Title: GATOR complex protein Iml1 (Iml1), Drosophila melanogaster

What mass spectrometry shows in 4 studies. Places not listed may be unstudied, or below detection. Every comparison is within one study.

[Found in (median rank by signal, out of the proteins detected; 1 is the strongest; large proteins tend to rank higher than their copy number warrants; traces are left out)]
• S2R+ cells — rank 2300 of 4200 (1 study)
• prepupa — rank 4000 of 6900 (1 study)

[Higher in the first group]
• P. entomophila infection (16 h) vs uninfected, in dissected guts of adult female Drosophila melanogaster: 3.3-fold (n=5)

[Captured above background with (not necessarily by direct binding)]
• MIM-Emerald pull-down vs yw control pull-down, in anti-GFP pull-downs from salivary glands of third instar Drosophila melanogaster larvae: 3.5-fold (n=4)